== Drosophila melanogaster Sfp60F (Seminal fluid protein 60F) [B4ZJA1] ==

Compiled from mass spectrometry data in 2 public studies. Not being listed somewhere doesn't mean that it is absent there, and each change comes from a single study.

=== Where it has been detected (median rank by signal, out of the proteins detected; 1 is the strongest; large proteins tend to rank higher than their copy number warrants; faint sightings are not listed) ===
- female reproductive tract | no. 2 of 1700 (1 study)
- testis | no. 1100 of 5700 (1 study)

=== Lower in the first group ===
- reproductive tract of adult mated female Drosophila melanogaster with ovaries removed | mating with iab-6cocu males vs mating with wild-type males | 2-fold (n=5)